== srp-1, Serine or cysteine protease inhibitor in Caenorhabditis elegans [G5EE40] ==

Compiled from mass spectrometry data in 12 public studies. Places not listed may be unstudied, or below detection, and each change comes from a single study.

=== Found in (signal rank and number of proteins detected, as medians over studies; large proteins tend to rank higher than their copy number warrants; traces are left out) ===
  adult worm — no. 590 of 1900 (1 study)
  whole organism — no. 1800 of 4300 (4 studies, 1300 to 3100)
  whole body — no. 2500 of 5100 (2 studies, 1900 to 3100)
  dauer larva — no. 1900 of 3100 (1 study)
  whole animal — no. 4100 of 6000 (1 study)

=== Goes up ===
  adult day 10 vs adult day 1 — single whole adult Caenorhabditis elegans worms — quantified only in Day 10 (n=10)
  adult day 5 vs adult day 1 — single whole adult Caenorhabditis elegans worms — quantified only in Day 5 (n=11)
  day 6 vs day 0, wild type — insoluble protein aggregates from Caenorhabditis elegans — 2.1x (n=3)
  day 5 vs day 1 of adulthood, wild type — whole adult C. elegans worms — 4x (n=4)
  day 15 vs day 1 of adulthood, wild type — whole adult C. elegans worms — 3.4x (n=4)
  adult day 12 vs adult day 2, both control RNAi — whole adult Caenorhabditis elegans worms fed E. coli HT115 — 3x (n=5)
  cisplatin (300 ug/ml, 6 h) vs untreated — 1-day-old adult Caenorhabditis elegans wild-type worms — 1.5x (n=4)

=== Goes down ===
  mobility class C vs mobility class A — single whole aged Caenorhabditis elegans worms — 4.2x (n=10)
  mobility class C vs mobility class B — single whole aged Caenorhabditis elegans worms — 4x (n=10)
  ncl-1 RNAi vs control RNAi at adult day 6 — whole adult Caenorhabditis elegans worms fed E. coli HT115 — 1.6x (n=5)